## Prkca (Protein kinase C alpha type), Mus musculus

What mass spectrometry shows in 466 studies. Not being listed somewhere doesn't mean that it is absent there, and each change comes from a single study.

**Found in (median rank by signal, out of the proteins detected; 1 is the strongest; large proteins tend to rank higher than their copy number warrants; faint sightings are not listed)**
nucleus pulposus  no. 420 of 4300 (1 study)
blood basophils  no. 500 of 3700 (1 study)
olfactory bulb  no. 500 of 3600 (3 studies, 120 to 840)
lymph node T cells  no. 700 of 7000 (1 study)
corpus callosum  no. 630 of 5100 (2 studies, 550 to 720)
induced regulatory T cells  no. 560 of 3800 (1 study)
neural retina  no. 730 of 6200 (2 studies, 490 to 980)
cortical astrocytes  no. 790 of 6500 (1 study)
frontal cortex  no. 660 of 4200 (3 studies, 240 to 1300)
retina  no. 620 of 3800 (14 studies, middle half 450 to 740)
mesangial cells  no. 600 of 3500 (1 study)
dorsal root ganglion  no. 930 of 7900 (3 studies, 910 to 1400)
hippocampus  no. 680 of 4100 (45 studies, middle half 500 to 920)
sciatic nerve  no. 890 of 6400 (5 studies, 630 to 1700)
glomeruli  no. 1100 of 9700 (1 study)
dentate gyrus  no. 720 of 3800 (2 studies, 400 to 1000)
thalamus  no. 1100 of 8800 (1 study)
lens fiber cells  no. 610 of 2300 (1 study)
pancreatic cancer cells  no. 1100 of 7100 (1 study)
kidney glomerulus  no. 1200 of 8800 (1 study)
mast cells  no. 1100 of 6600 (1 study)
nucleus accumbens  no. 810 of 3600 (2 studies, 440 to 1200)
activated splenocytes  no. 980 of 5000 (1 study)
prefrontal cortex  no. 1000 of 5600 (4 studies, 640 to 1300)
cultured hippocampal neurons  no. 940 of 4400 (1 study)
glomerulus  no. 1000 of 5100 (4 studies, 810 to 2000)
skin fibroblasts  no. 1100 of 5400 (1 study)
LLC cells  no. 1100 of 5500 (1 study)
T cells  no. 1200 of 6100 (3 studies, 870 to 2700)
fibroblasts  no. 1200 of 6400 (2 studies, 790 to 1700)
cerebral cortex  no. 1100 of 4800 (14 studies, middle half 860 to 1500)
tenocytes  no. 1300 of 6200 (1 study)
striatum  no. 1200 of 5400 (8 studies, middle half 910 to 1400)
circle of Willis  no. 1000 of 4000 (1 study)
hippocampal neurons  no. 1400 of 7300 (2 studies, 1100 to 1700)
quadriceps muscle  no. 930 of 3100 (3 studies, 660 to 1100)
brain  no. 1100 of 4400 (44 studies, middle half 680 to 1400)
primary neurons  no. 1600 of 9200 (1 study)
naive CD4+ T cells  no. 1100 of 4200 (2 studies, 1100 to 1200)
Paneth cells (Mus musculus with Salmonella enterica)  no. 1200 of 4600 (1 study)
Purkinje cells  no. 880 of 2600 (1 study)
MH22a cells  no. 1400 of 6300 (1 study)
thymus  no. 1600 of 7900 (2 studies, 1200 to 2000)
Paneth cells  no. 1200 of 4600 (1 study)
thoracic aorta  no. 1700 of 7900 (1 study)
jejunum  no. 1700 of 7600 (2 studies, 880 to 2500)
intestinal crypts  no. 1200 of 3800 (2 studies, 860 to 1600)
cortex  no. 1000 of 2500 (3 studies, 920 to 1200)
spinal cord  no. 1100 of 3300 (3 studies, 1000 to 1800)
intestine  no. 1600 of 6000 (4 studies, 730 to 3800)
MIN6 cells  no. 1600 of 5600 (2 studies, 1300 to 1800)
cortical neurons  no. 1500 of 5500 (7 studies, 810 to 2600)
CD4+ T cells  no. 1700 of 6600 (8 studies, middle half 1300 to 2000)
mIMCD-3 cells  no. 1500 of 5100 (2 studies, 1400 to 1600)
hippocampal CA pyramidal cell layer  no. 1300 of 3800 (1 study)
NCU10K cells  no. 1300 of 3600 (1 study)
pancreatic islets  no. 1700 of 5900 (5 studies, 550 to 2700)
cortico-hippocampal neurons  no. 1400 of 3800 (1 study)
KP-1 cells  no. 1400 of 3600 (1 study)
forebrain  no. 1600 of 4700 (2 studies, 970 to 2100)
sublingual gland  no. 1400 of 3900 (1 study)
motor cortex  no. 1000 of 2100 (1 study)
gastrocnemius muscle  no. 1500 of 4100 (3 studies, 1200 to 1700)
NSC-34 cells  no. 1800 of 6300 (1 study)
NIH-3T3 cells  no. 1700 of 5300 (6 studies, 910 to 2400)
colon epithelium (Mus musculus with Citrobacter rodentium)  no. 1900 of 6300 (1 study)
cerebellum  no. 1900 of 6000 (7 studies, 1600 to 2900)
small intestine  no. 2000 of 6900 (1 study)
cecum  no. 1600 of 4200 (1 study)
iKras PDAC cells  no. 1800 of 5100 (1 study)
embryonic fibroblasts  no. 2000 of 6400 (19 studies, middle half 1600 to 2400)
activated B cells  no. 2200 of 7800 (2 studies, 2100 to 2300)
Th2 cells  no. 2200 of 7200 (2 studies, 1500 to 2900)
ventral tegmental area  no. 1500 of 3200 (1 study)
suprachiasmatic nucleus  no. 1000 of 1500 (1 study)
tendon  no. 1600 of 3600 (1 study)
muscle-tendon junction  no. 1500 of 3400 (1 study)
Pfa1 cells  no. 1700 of 4100 (1 study)
cortical neurons (Mus musculus with West Nile virus)  no. 1900 of 4800 (1 study)
E0771 cells  no. 2100 of 6000 (1 study)
cerebral microvessels  no. 1300 of 2300 (1 study)
rectus femoris muscle  no. 1400 of 2700 (1 study)
heart left ventricle  no. 1800 of 4700 (2 studies, 1500 to 2200)
hypothalamus  no. 2100 of 6200 (4 studies, 600 to 3000)
lung  no. 2000 of 5400 (18 studies, middle half 1600 to 2500)
skeletal muscle  no. 1500 of 3200 (11 studies, middle half 1400 to 1800)
GT1-7 cells  no. 1600 of 3700 (1 study)
colon (Mus musculus with Citrobacter rodentium)  no. 1900 of 4700 (1 study)
podocytes  no. 2300 of 7400 (1 study)
colon epithelial cells  no. 2300 of 6800 (3 studies, 1300 to 3000)
ML-1 cells  no. 2300 of 7000 (1 study)
proximal colon  no. 2100 of 5900 (1 study)
medial prefrontal cortex  no. 1400 of 2400 (1 study)
submandibular gland  no. 1700 of 3900 (1 study)
calvarial osteoblasts  no. 1900 of 4800 (1 study)
kidney medullary cells  no. 1800 of 4200 (1 study)
gonadal white adipocytes  no. 2500 of 7600 (1 study)
lung tumor  no. 2100 of 5500 (1 study)
muscle  no. 1700 of 3500 (2 studies, 1500 to 1900)
intestinal epithelial cells  no. 2400 of 7300 (1 study)
hippocampal graft (Homo sapiens with Mus musculus)  no. 2500 of 7600 (1 study)
ileum  no. 2300 of 6100 (1 study)
B16-F10 cells  no. 2500 of 7400 (1 study)
Ba/F3 cells  no. 2100 of 5300 (2 studies, 1700 to 2500)
pancreas  no. 2600 of 7400 (2 studies, 2200 to 3000)
forebrain excitatory neurons  no. 2100 of 4700 (1 study)
lung fibroblasts  no. 2500 of 7100 (1 study)
KPK cells  no. 1800 of 3700 (1 study)
T-cell blasts  no. 2000 of 4100 (1 study)
colon  no. 1900 of 3900 (9 studies, middle half 1700 to 2600)
soleus muscle  no. 2100 of 4600 (4 studies, 1800 to 2800)
CD8+ T cells  no. 2500 of 6700 (12 studies, middle half 1800 to 2700)
subcutaneous adipose tissue  no. 2500 of 6200 (2 studies, 1800 to 3100)
AML12 cells  no. 2000 of 4100 (3 studies, 1500 to 2500)
spleen  no. 2500 of 6600 (11 studies, middle half 1700 to 3700)
cardiac endothelial cells  no. 1400 of 2100 (1 study)
Th17 cells  no. 2200 of 4600 (2 studies, 2100 to 2200)
B cells  no. 2700 of 7000 (2 studies, 1400 to 3900)
distal colon  no. 2500 of 6000 (1 study)
naive CD8+ T cells  no. 2200 of 4700 (2 studies, 1900 to 2600)
hepatocytes  no. 2600 of 6600 (3 studies, 1700 to 4000)
stomach  no. 2900 of 8000 (2 studies, 2600 to 3200)
right atrium  no. 2500 of 5500 (2 studies, 2000 to 2900)
dentate gyrus granule cell layer  no. 2100 of 3700 (1 study)
visceral adipose tissue  no. 2800 of 6400 (2 studies, 2300 to 3300)
gastric epithelial cells  no. 2300 of 4400 (1 study)
small cell lung cancer cells  no. 2700 of 5700 (1 study)
tibialis anterior muscle  no. 1800 of 2800 (1 study)
epididymal white adipose tissue  no. 2400 of 4600 (2 studies, 2200 to 2600)
spleen T cells  no. 2000 of 3300 (1 study)
spinal cord neural stem cells  no. 2600 of 5400 (1 study)
natural killer cells  no. 2400 of 4600 (2 studies, 2000 to 2900)
B16 cells  no. 2700 of 5600 (1 study)
heart  no. 2400 of 4200 (13 studies, middle half 2000 to 2900)
C2C12 myotubes  no. 2700 of 5400 (2 studies, 2600 to 2800)
left atrium  no. 2700 of 5300 (2 studies, 2500 to 3000)
diaphragm  no. 3000 of 6100 (1 study)
cortical thymic epithelial cells  no. 2000 of 2900 (1 study)
astrocytes  no. 3100 of 6800 (2 studies, 2700 to 3600)
peritoneal mast cells  no. 2600 of 4700 (1 study)
glomerular endothelial cells  no. 2500 of 4000 (1 study)
cardiomyocytes  no. 3000 of 5800 (2 studies, 2800 to 3200)
spinal cord stem cell cultures  no. 2800 of 4900 (1 study)
lineage-negative bone marrow cells  no. 2500 of 4000 (1 study)
small intestine epithelium  no. 2800 of 4900 (1 study)
C2C12 cells  no. 3100 of 6100 (2 studies, 2200 to 4000)
intestinal organoids  no. 2900 of 5300 (2 studies, 2400 to 3400)
activated CD4+ T cells  no. 2800 of 4600 (2 studies, 2600 to 2900)
LM3 cells  no. 3100 of 5800 (1 study)
microglia  no. 3300 of 6100 (8 studies, middle half 1900 to 4100)
kidney  no. 3500 of 6700 (11 studies, middle half 2800 to 3900)
left ventricle  no. 2900 of 4800 (3 studies, 2400 to 3200)
right ventricle  no. 3000 of 4900 (3 studies, 2400 to 3100)
alveolar type 2 cells  no. 2600 of 3700 (1 study)
brown adipose tissue  no. 3400 of 6100 (3 studies, 2700 to 4400)
N9 microglia  no. 3500 of 6300 (1 study)
cytotoxic T cells  no. 3600 of 6600 (5 studies, 2900 to 3700)
aorta  no. 3000 of 4600 (2 studies, 2700 to 3300)
MEF cells  no. 3200 of 5100 (1 study)
kidney tubules  no. 3500 of 6100 (2 studies, 3400 to 3600)
blood myeloid cells  no. 3500 of 6000 (1 study)
pericytes  no. 3200 of 5000 (1 study)
Hepa 1-6 cells  no. 4000 of 7800 (1 study)
hematopoietic progenitor cells  no. 3700 of 6600 (1 study)
pancreatic cancer organoids  no. 3300 of 5100 (1 study)
liver  no. 3800 of 6500 (24 studies, middle half 3000 to 4600)
embryo head  no. 4000 of 7400 (1 study)
peritoneal exudate cells  no. 3300 of 4700 (1 study)
Neuro-2a cells  no. 4200 of 7200 (2 studies, 3200 to 5200)
blood progenitor cells  no. 4600 of 8300 (1 study)
splenic red pulp macrophages  no. 4000 of 6400 (1 study)
cardiac outflow tract  no. 4000 of 6200 (1 study)
femur  no. 4100 of 6200 (1 study)
bone marrow inflammatory monocytes  no. 4300 of 6700 (1 study)
γδT17 cells  no. 4200 of 6100 (1 study)
muscle stem cells  no. 4400 of 6900 (1 study)
bone marrow-derived macrophages  no. 4800 of 7800 (1 study)
brain endothelial cells  no. 4400 of 6400 (2 studies, 3700 to 5000)
large intestine  no. 4700 of 7300 (1 study)
forearm bone  no. 4400 of 6400 (1 study)
peritoneal macrophages  no. 4600 of 6800 (1 study)

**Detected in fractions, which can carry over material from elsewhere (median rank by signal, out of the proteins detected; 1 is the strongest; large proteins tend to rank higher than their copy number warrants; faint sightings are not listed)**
brain, extracellular vesicles  no. 210 of 2500 (2 studies, 150 to 260)
striatum, synaptic membranes  no. 270 of 3000 (1 study)
brain, myelin  no. 200 of 1600 (1 study)
retina, membranes  no. 270 of 2600 (2 studies, 250 to 280)
hippocampus, synaptic membranes  no. 380 of 2900 (1 study)
hippocampus, synaptosomes  no. 510 of 4900 (4 studies, 180 to 760)
cerebellum, synaptic membranes  no. 420 of 3000 (1 study)
hippocampus, cytosol  no. 680 of 7800 (1 study)
E0771 LM2 cells, plasma membrane  no. 450 of 3300 (1 study)
cerebral cortex, synaptoneurosomes  no. 730 of 8600 (1 study)
striatum, synaptosomes  no. 720 of 7800 (1 study)
prefrontal cortex, synaptic membranes  no. 450 of 3100 (1 study)
hippocampus, FACS-sorted mossy fiber synaptosomes  no. 500 of 2400 (1 study)
cerebral cortex, cytosol  no. 960 of 8200 (1 study)
brain, synaptoneurosomes  no. 700 of 4300 (1 study)
cerebral cortex, synaptosomes  no. 880 of 6400 (2 studies, 550 to 1200)
heart left ventricle, soluble fraction  no. 720 of 3800 (1 study)
brain, synaptosomes  no. 520 of 1800 (1 study)
induced regulatory T cells, cell surface  no. 630 of 2400 (1 study)
T-cell blasts, exosomes  no. 730 of 3100 (1 study)
inferior colliculus, synaptosome-enriched P2 fraction  no. 900 of 4700 (1 study)
brain and spinal cord, myelin  no. 920 of 4400 (1 study)
hippocampus, P2 membrane fraction  no. 820 of 2900 (1 study)
frontal cortex, synaptosomes  no. 830 of 2800 (1 study)
lung, extracellular vesicles  no. 950 of 3600 (1 study)
spinal cord, insoluble fraction  no. 1000 of 3800 (1 study)
kidney, nuclear extract  no. 1600 of 7200 (1 study)
lung, nuclear extract  no. 2200 of 7400 (1 study)
bone marrow, cytoplasm  no. 2300 of 8000 (1 study)

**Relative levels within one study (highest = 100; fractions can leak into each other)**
mesangial cells 100, podocytes 17, glomerular endothelial cells 10
brain 100, kidney 24, liver 15
lung 100, spleen 10, thymus 6
hippocampus 100, cerebral cortex 75, cerebellum 43
brain 100, kidney 24, liver 20
brain 100, skeletal muscle 38, lung 37, spleen 35, down to kidney 8
sciatic nerve 100, dorsal root ganglion 61, dorsal spinal cord 40, paw skin 5
olfactory bulb 100, septum 93, hippocampus 84, frontal cortex 58, down to cerebellum 29
fractions of 4T1 cells: large extracellular vesicles 100, 2800 g pellet 65, blebbisomes 31, small extracellular vesicles 27, down to motile vesicles 20

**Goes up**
primary B cells from mouse lymph nodes, activated in culture | LPS + IL-4 stimulation vs naive | 3.4× (n=3)
primary B cells from mouse lymph nodes | activated vs naive | 5.6× (n=3)
CD19+ B cells sorted from lymph nodes of adult C57BL/6 mice | LPS and IL-4 (24 h) vs naive | 1.8× (n=3)
B cells purified from lymph nodes of adult C57BL/6 mice | anti-CD40 + IL-4 (40 h) vs naive | 3.2× (n=3)
B cells purified from lymph nodes of adult C57BL/6 mice | anti-IgM (40 h) vs naive | 5.5× (n=3)
B cells purified from lymph nodes of adult C57BL/6 mice | anti-IgM + anti-CD40 (40 h) vs naive | 3.6× (n=3)
B cells purified from lymph nodes of adult C57BL/6 mice | anti-IgM + anti-CD40 + IL-4 (40 h) vs naive | 5.2× (n=3)
B cells purified from lymph nodes of adult C57BL/6 mice | anti-IgM + IL-4 (40 h) vs naive | 5.3× (n=3)
sorted CD45-intermediate B220-intermediate IgM-negative pro- and pre-B cell precursors from bone marrow of mice | leukemia with homozygous mutant IL7R vs control pro/pre-B cells | quantified only in IL7R hom leukemia (n=3)
brain of C57BL/6J mice | 4 weeks vs 1 week of age | 1.9× (n=9)
C2C12 mouse myotubes | T-cadherin siRNA vs control siRNA | 1.6× (n=4)
in vitro activated cytotoxic T lymphocytes from mouse, maintained in IL-2 | Usp30 knockout vs wild type, IL-2 maintained | 1.5× (n=4)
immortalized adult-derived mouse microglial (IMG) cells | Kdm5b knockout pool vs wild type | 2.3× (n=3)
mini-gut organoids grown from mouse Lgr5+ intestinal stem cells in Matrigel | differentiated enterocyte-like state (Wnt inhibition with IWP-2) vs crypt-like state (Wnt stimulation with CHIR99021) | 1.8× (n=3)
mini-gut organoids grown in Matrigel from mouse Lgr5+ intestinal stem cells | differentiated (Wnt inhibition, IWP-2) vs crypt-like (Wnt stimulation, CHIR99021) | 1.8× (n=3)
cultured mouse keratinocytes co-cultured with dermal fibroblasts | Foxn1 overexpression vs GFP control, both in normoxia | 1.6×
liver of male C57BL/6 mice | CCl4 vs olive oil control | 1.5× (n=3)
liver of mice | high-fat diet vs normal chow diet | 1.6× (n=8)
matrix vesicles isolated from extracellular matrix of MC3T3-E1 mouse osteoblast cultures | day 21 vs day 7 of osteogenic differentiation | 1.4× (n=3)
naive CD4+ T cells purified from spleens of mice | 24 h activation with anti-CD3/CD28 vs resting, young mice | 2.5× (n=3)
neocortex lysate of CD-1 mice | E15.5 vs E14 | 2.6× (n=3)
sciatic nerve of C57BL/6J mice | 14-week-old vs 4-week-old females | 2.1× (n=3)
back skin of mice | old vs young | 1.5× (n=4)
back skin of adult mice | zileuton vs vehicle gel, both with imiquimod | 1.6× (n=6)
back skin of adult mice | cligosiban vs vehicle gel, both with imiquimod | 1.6× (n=6)
spleen of C57BL/6J mice | 4 weeks vs 1 week of age | 1.9× (n=10)

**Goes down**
splenic CD23+ B cells from mice, purified and stimulated in vitro | TLR9 ligand added vs none, in wild-type B cells stimulated with anti-IgM and anti-CD40 | 1.8× (n=4)
splenic CD23+ B cells from mice, purified and stimulated in vitro | TLR9 ligand added vs none, in Rock1 knockout B cells stimulated with anti-IgM and anti-CD40 | 1.7× (n=4)
FACS-sorted blood progenitor cells from mice | GATA-2 -77 enhancer mutant vs wild type | 1.6× (n=3)
mouse CD8 T cells activated and expanded in culture for 8 days | Dot1l knockout vs wild type | 1.6× (n=4)
decellularized extracellular matrix of colon from mice | DSS colitis day 80 vs healthy | 2.1× (n=5)
EpCAM+ colonic epithelial cells sorted from distal colon of C57BL/6 mice | wild-type C. rodentium-attached cells (6 dpi) vs uninfected | 3.1× (n=3)
EpCAM+ colonic epithelial cells sorted from distal colon of C57BL/6 mice | CRM12 C. rodentium-attached cells (6 dpi) vs uninfected | 2.7× (n=3)
EpCAM+ colonic epithelial cells sorted from distal colon of C57BL/6 mice | C. rodentium-attached vs non-attached cells, CRM12 infection at 6 dpi | 1.4× (n=3)
gastrocnemius muscle of adult male mice | COX10 knockout vs wild type | 1.9× (n=3)
intestinal epithelial cells isolated from the colon of mice | wild-type Citrobacter rodentium infection vs uninfected | 1.6× (n=2)
left ventricle of adult mice | high-fat diet, L-NAME and chronic hypoxia vs standard chow diet | 1.6× (n=5)
Lin-negative leukemia stem cells sorted from spleens of leukemic mice | Slc6a6 (TauT) knockout vs wild type | 2.3× (n=5)
liver of male C57BL/6 mice | NPLC0393 vs no NPLC0393, both with CCl4 | 1.3× (n=3)
liver of C57BL/6J mice | 4 weeks vs 1 week of age | 2.2× (n=10)
lung tissue of mice | bleomycin-induced fibrosis at day 28 vs healthy day 0 | 1.6× (n=4)
mouse NIH-3T3 fibroblasts | valinomycin vs vehicle | 1.9× (n=3)
pancreatic islets of female mice | beta-cell Vps41 knockout vs floxed control | 1.7× (n=3)
prostate tissue of mice | hormone pellet (8 weeks) vs untreated | 2.3× (n=7)
retinas of adult mice treated ex vivo with phorbol ester (PMA) | PKC-alpha knockout vs wild type, both treated with PMA | 15× (n=4)
striatum of mice | R6/2 vs non-carrier, both with astrocyte-targeted ZFP | 1.8× (n=3)

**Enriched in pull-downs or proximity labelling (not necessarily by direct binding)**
streptavidin pull-downs of biotinylated proteins from isolated cortical blood vessels of adult mice with astrocyte-specific AAV expression | astrocyte TurboID endfoot pull-down vs tdTomato control pull-down, both LPS-injected | 2.9× (n=3)
biotin-labeled proteins enriched from mouse cerebellum after in vivo photo-proximity labeling with GRID2 nanobody Nb381-DBF and labeling reagent 1 | light irradiation (100 mA) vs no light | 2.1× (n=2)
streptavidin pull-downs of TurboID-biotinylated proteins from mouse N2a neuroblastoma cells stably expressing TurboID, labelled with 50 µM biotin for 30 min | BIN1 isoform 1-TurboID vs cytosolic TurboID proximity labeling | 2.3× (n=3)
streptavidin pull-downs of APEX2-biotinylated proteins from the striatum of adult mice with Anxa1-Cre-targeted dopamine axons | Anxa1-Cre APEX2 pull-down vs Cre-negative control, Lrrk2 G2019S vehicle | 6.6× (n=3)

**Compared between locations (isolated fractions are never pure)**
extracellular vesicles from mouse 4T1 breast cancer cells | MoVes vs large EVs | 5.3× lower (n=3)
Mus musculus | brain capillary fraction vs whole brain lysate | 2.8× lower (n=4)
Mus musculus | isolated brain endothelial cells vs full brain tissue | 3.8× lower (n=4)
Mus musculus | cerebellum vs frontal cortex | 2× lower (n=8)
Mus musculus | dentate gyrus granule cells vs CA pyramidal cells | 2.1× lower (n=2)
Mus musculus | dorsal spinal cord vs dorsal root ganglia | 1.5× lower (n=6)
Mus musculus | hippocampus vs cerebral cortex | 2.4× higher (n=16)
Mus musculus | kidney vs brain | 4.3× lower (n=2)
Mus musculus | liver vs brain | 6.6× lower (n=2)
Mus musculus | liver vs brain | 5.1× lower (n=2)
Mus musculus | lung vs kidney | quantified only in lung (n=3)
Mus musculus nuclear extract | lung vs liver, ZT7 | 6.4× higher (n=3)
Mus musculus nuclear extract | lung vs liver, ZT10 | 5.1× higher (n=3)
Mus musculus | mesangial cells vs endothelial cells | 10× higher (n=5)
Mus musculus | sorted mast cells vs total peritoneal exudate cells | 1.9× higher (n=6)
Mus musculus | pDC vs cDC1 | 6.8× higher (n=4)
Mus musculus | pDC vs cDC2 | 4.5× higher (n=4)
Mus musculus T-cell blasts | TIS vs parental cell lysate | 3.9× higher (n=3)
Mus musculus T-cell blasts | exosomes vs parental cell lysate | 11× higher (n=3)
Mus musculus T-cell blasts | TIS vs parental cell lysate | 6.7× higher (n=3)
Mus musculus T-cell blasts | exosomes vs parental cell lysate | 4.1× higher (n=3)

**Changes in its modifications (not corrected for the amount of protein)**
S319 phosphorylation (P20444): mouse Ba/F3 pro-B cells expressing JAK2 | EPO vs untreated, wild-type JAK2 | 2.5× higher (n=4)
S319 phosphorylation (P20444): mouse NMuMG mammary epithelial cells stably expressing the indicated construct | Fgfr2 lacking exon 18 overexpression vs GFP | 2.1× higher (n=4)
S319 phosphorylation (P20444): mouse NMuMG mammary epithelial cells stably expressing the indicated construct | Fgfr2 lacking exon 18 fused to Bicc1 vs full-length Fgfr2 fused to Bicc1 | 2× higher (n=3)
T497 phosphorylation (P20444): mouse Ba/F3 pro-B cells expressing JAK2 | JAK2 V617F vs wild-type JAK2, both untreated | 3× higher (n=4)
T497 phosphorylation (P20444): mouse Ba/F3 pro-B cells expressing JAK2 | EPO vs untreated, wild-type JAK2 | 1.6× higher (n=4)
T638 phosphorylation (P20444): mouse Ba/F3 pro-B cells expressing JAK2 V617F | MEK inhibitor vs DMSO | 2.7× higher (n=4)